# Proteome of human HMEC-1 microvascular endothelial cells after 30 minutes with PBS (1 to 277 of 3335)

HMEC-1 is an immortalized human microvascular endothelial cell line. In this study the cells were given PBS for 30 minutes, as the untreated control for stimulation with extracellular vesicles.

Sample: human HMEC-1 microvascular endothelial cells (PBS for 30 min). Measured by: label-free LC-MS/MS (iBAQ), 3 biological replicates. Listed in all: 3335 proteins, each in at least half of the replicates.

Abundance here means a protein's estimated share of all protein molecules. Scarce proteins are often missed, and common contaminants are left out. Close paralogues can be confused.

1. ACTG1 Actin, cytoplasmic 2 [P63261]: 6.6%
2. LGALS1 Galectin-1 [P09382]: 2.6%
3. GAPDH Glyceraldehyde-3-phosphate dehydrogenase [P04406]: 2%
4. VIM Vimentin [P08670]: 1.9%
5. TUBA1A/TUBA3D/TUBA3C Tubulin alpha-1A chain [Q71U36]: 1.4%
6. TUBB4B Tubulin beta-4B chain [P68371]: 1.4%
7. ANXA2/ANXA2P2 Annexin A2 [P07355]: 1.3%
8. PPIA Peptidyl-prolyl cis-trans isomerase A [P62937]: 1.3%
9. PFN1 Profilin-1 [P07737]: 1.2%
10. CFL1 Cofilin-1 [P23528]: 1.2%
11. EEF1A1/EEF1A1P5 Elongation factor 1-alpha 1 [P68104]: 0.99%
12. EIF5A/EIF5AL1 Eukaryotic translation initiation factor 5A-1 [P63241]: 0.98%
13. YWHAE 14-3-3 protein epsilon [P62258]: 0.96%
14. S100A11 Protein S100-A11 [P31949]: 0.83%
15. S100A6 Protein S100-A6 [P06703]: 0.82%
16. YWHAZ 14-3-3 protein zeta/delta [P63104]: 0.75%
17. PKM Pyruvate kinase PKM [P14618]: 0.74%
18. HSPA8 Heat shock cognate 71 kDa protein [P11142]: 0.73%
19. HSP90AB1 Heat shock protein HSP 90-beta [P08238]: 0.72%
20. ANXA1 Annexin A1 [P04083]: 0.67%
21. MYH9 Myosin-9 [P35579]: 0.66%
22. LDHA L-lactate dehydrogenase A chain [P00338]: 0.65%
23. NPM1 Nucleophosmin [P06748]: 0.58%
24. ENO1 Alpha-enolase [P06733]: 0.53%
25. HMGB1/HMGB1P1 High mobility group protein B1 [P09429]: 0.52%
26. S100A10 Protein S100-A10 [P60903]: 0.5%
27. H4C1 Histone H4 [P62805]: 0.49%
28. PRDX1 Peroxiredoxin-1 [Q06830]: 0.46%
29. ALDOA Fructose-bisphosphate aldolase A [P04075]: 0.46%
30. RPS27A/UBA52/UBB/… Ubiquitin-ribosomal protein eS31 fusion protein [P62979]: 0.4%
31. ACTA1/ACTC1/ACTG2/… Actin, alpha skeletal muscle [P68133]: 0.39%
32. MIF Macrophage migration inhibitory factor [P14174]: 0.37%
33. SH3BGRL3 SH3 domain-binding glutamic acid-rich-like protein 3 [Q9H299]: 0.36%
34. NME1 Nucleoside diphosphate kinase A [P15531]: 0.34%
35. HSPA5 Endoplasmic reticulum chaperone BiP [P11021]: 0.34%
36. RPS14 Small ribosomal subunit protein uS11 [P62263]: 0.33%
37. HSPE1 10 kDa heat shock protein, mitochondrial [P61604]: 0.33%
38. H2AC14/H2AC12/H2AJ/… Histone H2A type 1-J [Q99878]: 0.33%
39. YWHAQ 14-3-3 protein theta [P27348]: 0.32%
40. RPSA Small ribosomal subunit protein uS2 [P08865]: 0.31%
41. RPS8 Small ribosomal subunit protein eS8 [P62241]: 0.31%
42. CLIC1 Chloride intracellular channel protein 1 [O00299]: 0.3%
43. TAGLN2 Transgelin-2 [P37802]: 0.29%
44. PGK1 Phosphoglycerate kinase 1 [P00558]: 0.29%
45. RPS12 Small ribosomal subunit protein eS12 [P25398]: 0.28%
46. YWHAB 14-3-3 protein beta/alpha [P31946]: 0.28%
47. RPS20 Small ribosomal subunit protein uS10 [P60866]: 0.28%
48. MSN Moesin [P26038]: 0.28%
49. EEF2 Elongation factor 2 [P13639]: 0.27%
50. HSP90AA1 Heat shock protein HSP 90-alpha [P07900]: 0.27%
51. TPI1 Triosephosphate isomerase [P60174]: 0.27%
52. RPS17 Small ribosomal subunit protein eS17 [P08708]: 0.27%
53. TPM4 Tropomyosin alpha-4 chain [P67936]: 0.27%
54. TMSB4X Thymosin beta-4 [P62328]: 0.27%
55. CD59 CD59 glycoprotein [P13987]: 0.26%
56. ARF1/ARF3 ADP-ribosylation factor 1 [P84077]: 0.26%
57. EIF4A1 Eukaryotic initiation factor 4A-I [P60842]: 0.26%
58. ARHGDIA Rho GDP-dissociation inhibitor 1 [P52565]: 0.25%
59. HSPD1 60 kDa heat shock protein, mitochondrial [P10809]: 0.25%
60. CALR Calreticulin [P27797]: 0.25%
61. HINT1 Adenosine 5'-monophosphoramidase HINT1 [P49773]: 0.25%
62. RPS21 Small ribosomal subunit protein eS21 [P63220]: 0.25%
63. LDHB L-lactate dehydrogenase B chain [P07195]: 0.25%
64. STMN1 Stathmin [P16949]: 0.24%
65. RPS4X Small ribosomal subunit protein eS4, X isoform [P62701]: 0.24%
66. RPL22 Large ribosomal subunit protein eL22 [P35268]: 0.23%
67. CDC42 Cell division control protein 42 homolog [P60953]: 0.23%
68. RPS28 Small ribosomal subunit protein eS28 [P62857]: 0.23%
69. ATOX1 Copper transport protein ATOX1 [O00244]: 0.23%
70. H2BC12L/H2BC13/H2BC14/… Histone H2B type F-S [P57053]: 0.23%
71. RAN GTP-binding nuclear protein Ran [P62826]: 0.23%
72. RPL35 Large ribosomal subunit protein uL29 [P42766]: 0.22%
73. RPL7A Large ribosomal subunit protein eL8 [P62424]: 0.22%
74. SRSF3 Serine/arginine-rich splicing factor 3 [P84103]: 0.22%
75. RPL4 Large ribosomal subunit protein uL4 [P36578]: 0.22%
76. H3C1/H3C15/H3-4 Histone H3.1 [P68431]: 0.22%
77. PDIA3 Protein disulfide-isomerase A3 [P30101]: 0.21%
78. HSPB1 Heat shock protein beta-1 [P04792]: 0.21%
79. RPL18 Large ribosomal subunit protein eL18 [Q07020]: 0.21%
80. HNRNPA2B1 Heterogeneous nuclear ribonucleoproteins A2/B1 [P22626]: 0.21%
81. RPL30 Large ribosomal subunit protein eL30 [P62888]: 0.21%
82. RPL27 Large ribosomal subunit protein eL27 [P61353]: 0.21%
83. RPL23A Large ribosomal subunit protein uL23 [P62750]: 0.21%
84. RPL6 Large ribosomal subunit protein eL6 [Q02878]: 0.2%
85. RPL10A Large ribosomal subunit protein uL1 [P62906]: 0.2%
86. RPL8 Large ribosomal subunit protein uL2 [P62917]: 0.2%
87. MYL12A/MYL12B Myosin regulatory light chain 12A [P19105]: 0.2%
88. RPL13 Large ribosomal subunit protein eL13 [P26373]: 0.2%
89. RPL10 Large ribosomal subunit protein uL16 [P27635]: 0.2%
90. RPS18 Small ribosomal subunit protein uS13 [P62269]: 0.2%
91. TUBB Tubulin beta chain [P07437]: 0.19%
92. ANXA5 Annexin A5 [P08758]: 0.19%
93. PGAM1 Phosphoglycerate mutase 1 [P18669]: 0.19%
94. HMGB2 High mobility group protein B2 [P26583]: 0.19%
95. TPT1 Translationally-controlled tumor protein [P13693]: 0.19%
96. PARK7 Parkinson disease protein 7 [Q99497]: 0.19%
97. RPS3A Small ribosomal subunit protein eS1 [P61247]: 0.19%
98. RPS9 Small ribosomal subunit protein uS4 [P46781]: 0.19%
99. ACTN4 Alpha-actinin-4 [O43707]: 0.19%
100. RPL5 Large ribosomal subunit protein uL18 [P46777]: 0.18%
101. RPL36 Large ribosomal subunit protein eL36 [Q9Y3U8]: 0.18%
102. RPL7 Large ribosomal subunit protein uL30 [P18124]: 0.18%
103. RPL14 Large ribosomal subunit protein eL14 [P50914]: 0.18%
104. RPL15 Large ribosomal subunit protein eL15 [P61313]: 0.18%
105. TBCA Tubulin-specific chaperone A [O75347]: 0.18%
106. RPS11 Small ribosomal subunit protein uS17 [P62280]: 0.17%
107. ERH Enhancer of rudimentary homolog [P84090]: 0.17%
108. RPLP0/RPLP0P6 Large ribosomal subunit protein uL10 [P05388]: 0.17%
109. RPS27 Small ribosomal subunit protein eS27 [P42677]: 0.17%
110. CLIC4 Chloride intracellular channel protein 4 [Q9Y696]: 0.17%
111. RPL12 Large ribosomal subunit protein uL11 [P30050]: 0.17%
112. TKT Transketolase [P29401]: 0.17%
113. RPS13 Small ribosomal subunit protein uS15 [P62277]: 0.17%
114. RPS6 Small ribosomal subunit protein eS6 [P62753]: 0.17%
115. NEDD8 Ubiquitin-like protein NEDD8 [Q15843]: 0.17%
116. WDR1 WD repeat-containing protein 1 [O75083]: 0.17%
117. RHOA Transforming protein RhoA [P61586]: 0.17%
118. HNRNPK Heterogeneous nuclear ribonucleoprotein K [P61978]: 0.17%
119. SET/SETSIP Protein SET [Q01105]: 0.17%
120. TPM3 Tropomyosin alpha-3 chain [P06753]: 0.17%
121. RPL31 Large ribosomal subunit protein eL31 [P62899]: 0.16%
122. RPS25 Small ribosomal subunit protein eS25 [P62851]: 0.16%
123. SNRPD1 Small nuclear ribonucleoprotein Sm D1 [P62314]: 0.16%
124. CDKN2A Cyclin-dependent kinase inhibitor 2A [P42771]: 0.16%
125. HNRNPH1 Heterogeneous nuclear ribonucleoprotein H [P31943]: 0.16%
126. FKBP1A Peptidyl-prolyl cis-trans isomerase FKBP1A [P62942]: 0.16%
127. PRDX6 Peroxiredoxin-6 [P30041]: 0.16%
128. RPS3 Small ribosomal subunit protein uS3 [P23396]: 0.16%
129. RPS26/RPS26P11 Small ribosomal subunit protein eS26 [P62854]: 0.15%
130. HNRNPA1/HNRNPA1L2 Heterogeneous nuclear ribonucleoprotein A1 [P09651]: 0.15%
131. RPLP2 Large ribosomal subunit protein P2 [P05387]: 0.15%
132. NUTF2 Nuclear transport factor 2 [P61970]: 0.15%
133. RPL23 Large ribosomal subunit protein uL14 [P62829]: 0.15%
134. RPL21 Large ribosomal subunit protein eL21 [P46778]: 0.15%
135. TUBB8/TUBB8B Tubulin beta-8 chain [Q3ZCM7]: 0.15%
136. HSP90B1 Endoplasmin [P14625]: 0.15%
137. RPL17 Large ribosomal subunit protein uL22 [P18621]: 0.15%
138. PRDX2 Peroxiredoxin-2 [P32119]: 0.15%
139. DDT/DDTL D-dopachrome decarboxylase [P30046]: 0.15%
140. CSTB Cystatin-B [P04080]: 0.15%
141. CAP1 Adenylyl cyclase-associated protein 1 [Q01518]: 0.15%
142. NCL Nucleolin [P19338]: 0.15%
143. RPS5 Small ribosomal subunit protein uS7 [P46782]: 0.15%
144. GNG12 Guanine nucleotide-binding protein G(I)/G(S)/G(O) subunit gamma-12 [Q9UBI6]: 0.15%
145. EEF1D Elongation factor 1-delta [P29692]: 0.14%
146. RAB1A Ras-related protein Rab-1A [P62820]: 0.14%
147. CAPZA1 F-actin-capping protein subunit alpha-1 [P52907]: 0.14%
148. RPL26 Large ribosomal subunit protein uL24 [P61254]: 0.14%
149. PSME1 Proteasome activator complex subunit 1 [Q06323]: 0.14%
150. RPL19 Large ribosomal subunit protein eL19 [P84098]: 0.14%
151. RACK1 Small ribosomal subunit protein RACK1 [P63244]: 0.14%
152. RPS29 Small ribosomal subunit protein uS14 [P62273]: 0.14%
153. EEF1G Elongation factor 1-gamma [P26641]: 0.14%
154. FAU Ubiquitin-like FUBI-ribosomal protein eS30 fusion protein [P62861]: 0.14%
155. S100A13 Protein S100-A13 [Q99584]: 0.14%
156. P4HB Protein disulfide-isomerase [P07237]: 0.14%
157. RPS7 Small ribosomal subunit protein eS7 [P62081]: 0.13%
158. RANBP1 Ran-specific GTPase-activating protein [P43487]: 0.13%
159. VCP Transitional endoplasmic reticulum ATPase [P55072]: 0.13%
160. TXN Thioredoxin [P10599]: 0.13%
161. SUMO2 Small ubiquitin-related modifier 2 [P61956]: 0.13%
162. RPL29 Large ribosomal subunit protein eL29 [P47914]: 0.13%
163. TUBB6 Tubulin beta-6 chain [Q9BUF5]: 0.13%
164. RPS15A Small ribosomal subunit protein uS8 [P62244]: 0.13%
165. RPL3 Large ribosomal subunit protein uL3 [P39023]: 0.13%
166. NME2/NME2P1 Nucleoside diphosphate kinase B [P22392]: 0.12%
167. YWHAH 14-3-3 protein eta [Q04917]: 0.12%
168. RPS19 Small ribosomal subunit protein eS19 [P39019]: 0.12%
169. RPS16 Small ribosomal subunit protein uS9 [P62249]: 0.12%
170. RPL37A Large ribosomal subunit protein eL43 [P61513]: 0.12%
171. GSTP1 Glutathione S-transferase P [P09211]: 0.12%
172. BANF1 Barrier-to-autointegration factor [O75531]: 0.12%
173. TUBB2A Tubulin beta-2A chain [Q13885]: 0.12%
174. RPL27A Large ribosomal subunit protein uL15 [P46776]: 0.12%
175. RPL36AL/RPL36A Ribosomal protein eL42-like [Q969Q0]: 0.12%
176. PPIB Peptidyl-prolyl cis-trans isomerase B [P23284]: 0.11%
177. RAP1B/RAP1BL Ras-related protein Rap-1b [P61224]: 0.11%
178. RPL38 Large ribosomal subunit protein eL38 [P63173]: 0.11%
179. ATP5F1B ATP synthase F(1) complex subunit beta, mitochondrial [P06576]: 0.11%
180. NAP1L1 Nucleosome assembly protein 1-like 1 [P55209]: 0.11%
181. GPI Glucose-6-phosphate isomerase [P06744]: 0.11%
182. CSRP1 Cysteine and glycine-rich protein 1 [P21291]: 0.11%
183. PCBP1 Poly(rC)-binding protein 1 [Q15365]: 0.11%
184. RPL32 Large ribosomal subunit protein eL32 [P62910]: 0.11%
185. EEF1B2 Elongation factor 1-beta [P24534]: 0.11%
186. KRT18 Keratin, type I cytoskeletal 18 [P05783]: 0.11%
187. SNRPD3 Small nuclear ribonucleoprotein Sm D3 [P62318]: 0.11%
188. RPL18A Large ribosomal subunit protein eL20 [Q02543]: 0.11%
189. RPS2 Small ribosomal subunit protein uS5 [P15880]: 0.11%
190. ANP32A Acidic leucine-rich nuclear phosphoprotein 32 family member A [P39687]: 0.11%
191. RPL9 Large ribosomal subunit protein uL6 [P32969]: 0.11%
192. PCNA Proliferating cell nuclear antigen [P12004]: 0.11%
193. YBX1 Y-box-binding protein 1 [P67809]: 0.11%
194. SNRPF Small nuclear ribonucleoprotein F [P62306]: 0.11%
195. ASNS Asparagine synthetase [glutamine-hydrolyzing] [P08243]: 0.1%
196. ACTN1 Alpha-actinin-1 [P12814]: 0.1%
197. HNRNPA3 Heterogeneous nuclear ribonucleoprotein A3 [P51991]: 0.1%
198. PDLIM1 PDZ and LIM domain protein 1 [O00151]: 0.1%
199. PTGES3 Prostaglandin E synthase 3 [Q15185]: 0.1%
200. PRDX3 Thioredoxin-dependent peroxide reductase, mitochondrial [P30048]: 0.1%
201. TUBA1B Tubulin alpha-1B chain [P68363]: 0.1%
202. FLNA Filamin-A [P21333]: 0.1%
203. ATP5F1A ATP synthase F(1) complex subunit alpha, mitochondrial [P25705]: 0.1%
204. CCT2 T-complex protein 1 subunit beta [P78371]: 0.1%
205. MDH1 Malate dehydrogenase, cytoplasmic [P40925]: 0.1%
206. GDI2 Rab GDP dissociation inhibitor beta [P50395]: 0.098%
207. EIF4H Eukaryotic translation initiation factor 4H [Q15056]: 0.098%
208. CCT3 T-complex protein 1 subunit gamma [P49368]: 0.096%
209. LGALS3 Galectin-3 [P17931]: 0.095%
210. FLNB Filamin-B [O75369]: 0.094%
211. CCT6A T-complex protein 1 subunit zeta [P40227]: 0.094%
212. RAB11B/RAB11A Ras-related protein Rab-11B [Q15907]: 0.094%
213. CRIP2 Cysteine-rich protein 2 [P52943]: 0.093%
214. PFKP ATP-dependent 6-phosphofructokinase, platelet type [Q01813]: 0.093%
215. PPA1 Inorganic pyrophosphatase [Q15181]: 0.093%
216. CCT5 T-complex protein 1 subunit epsilon [P48643]: 0.092%
217. CLTC Clathrin heavy chain 1 [Q00610]: 0.091%
218. ST13/ST13P5/ST13P4 Hsc70-interacting protein [P50502]: 0.091%
219. CYB5R3 NADH-cytochrome b5 reductase 3 [P00387]: 0.091%
220. RPL13A Large ribosomal subunit protein uL13 [P40429]: 0.091%
221. RAC1/RAC3 Ras-related C3 botulinum toxin substrate 1 [P63000]: 0.091%
222. SERBP1 SERPINE1 mRNA-binding protein 1 [Q8NC51]: 0.09%
223. CORO1C Coronin-1C [Q9ULV4]: 0.089%
224. TCP1 T-complex protein 1 subunit alpha [P17987]: 0.088%
225. RNH1 Ribonuclease inhibitor [P13489]: 0.088%
226. RPS10/RPS10P5 Small ribosomal subunit protein eS10 [P46783]: 0.088%
227. RPL11 Large ribosomal subunit protein uL5 [P62913]: 0.088%
228. RPS23 Small ribosomal subunit protein uS12 [P62266]: 0.087%
229. SNRPD2 Small nuclear ribonucleoprotein Sm D2 [P62316]: 0.087%
230. RPS24 Small ribosomal subunit protein eS24 [P62847]: 0.087%
231. RPL24 Large ribosomal subunit protein eL24 [P83731]: 0.087%
232. PA2G4 Proliferation-associated protein 2G4 [Q9UQ80]: 0.087%
233. CCT4 T-complex protein 1 subunit delta [P50991]: 0.086%
234. C1QBP Complement component 1 Q subcomponent-binding protein, mitochondrial [Q07021]: 0.086%
235. CAPZB F-actin-capping protein subunit beta [P47756]: 0.085%
236. COTL1 Coactosin-like protein [Q14019]: 0.085%
237. TPM1 Tropomyosin alpha-1 chain [P09493]: 0.084%
238. NANS N-acetylneuraminate-9-phosphate synthase [Q9NR45]: 0.084%
239. DSTN Destrin [P60981]: 0.083%
240. LRRC59 Leucine-rich repeat-containing protein 59 [Q96AG4]: 0.083%
241. HSPA1B/HSPA1A Heat shock 70 kDa protein 1B [P0DMV9]: 0.083%
242. LASP1 LIM and SH3 domain protein 1 [Q14847]: 0.083%
243. ACTR3 Actin-related protein 3 [P61158]: 0.083%
244. PAICS Bifunctional phosphoribosylaminoimidazole carboxylase/phosphoribosylaminoimidazole succinocarboxamide synthetase [P22234]: 0.082%
245. SERPINH1 Serpin H1 [P50454]: 0.082%
246. RPL28 Large ribosomal subunit protein eL28 [P46779]: 0.082%
247. MDH2 Malate dehydrogenase, mitochondrial [P40926]: 0.081%
248. ARPC4 Actin-related protein 2/3 complex subunit 4 [P59998]: 0.081%
249. MYL6 Myosin light polypeptide 6 [P60660]: 0.081%
250. GNAI2 Guanine nucleotide-binding protein G(i) subunit alpha-2 [P04899]: 0.081%
251. S100A16 Protein S100-A16 [Q96FQ6]: 0.081%
252. SRSF1 Serine/arginine-rich splicing factor 1 [Q07955]: 0.081%
253. EZR Ezrin [P15311]: 0.079%
254. CAPNS1 Calpain small subunit 1 [P04632]: 0.079%
255. CALD1 Caldesmon [Q05682]: 0.079%
256. NUDT5 ADP-sugar pyrophosphatase [Q9UKK9]: 0.078%
257. PABPC1 Polyadenylate-binding protein 1 [P11940]: 0.078%
258. GNB2 Guanine nucleotide-binding protein G(I)/G(S)/G(T) subunit beta-2 [P62879]: 0.076%
259. BTF3 Transcription factor BTF3 [P20290]: 0.076%
260. RAB6A Ras-related protein Rab-6A [P20340]: 0.076%
261. HSPA9 Stress-70 protein, mitochondrial [P38646]: 0.076%
262. ZYX Zyxin [Q15942]: 0.075%
263. CBX3 Chromobox protein homolog 3 [Q13185]: 0.075%
264. IMPDH2 Inosine-5'-monophosphate dehydrogenase 2 [P12268]: 0.073%
265. RPL35A Large ribosomal subunit protein eL33 [P18077]: 0.073%
266. UBE2L3 Ubiquitin-conjugating enzyme E2 L3 [P68036]: 0.073%
267. ADIRF Adipogenesis regulatory factor [Q15847]: 0.073%
268. PDIA6 Protein disulfide-isomerase A6 [Q15084]: 0.073%
269. TUFM Elongation factor Tu, mitochondrial [P49411]: 0.072%
270. RAB5C Ras-related protein Rab-5C [P51148]: 0.072%
271. HNRNPF Heterogeneous nuclear ribonucleoprotein F [P52597]: 0.072%
272. TUBA1C Tubulin alpha-1C chain [Q9BQE3]: 0.072%
273. HNRNPD Heterogeneous nuclear ribonucleoprotein D0 [Q14103]: 0.072%
274. SUB1 Activated RNA polymerase II transcriptional coactivator p15 [P53999]: 0.071%
275. DYNLL2 Dynein light chain 2, cytoplasmic [Q96FJ2]: 0.071%
276. CCT8 T-complex protein 1 subunit theta [P50990]: 0.071%
277. SNRPE Small nuclear ribonucleoprotein E [P62304]: 0.071%

Cytoskeletal proteins (actin, vimentin, tubulins, profilin, cofilin) and glycolytic enzymes dominate, as expected for a cultured cell line. Galectin-1, which endothelial cells express highly, ranks second.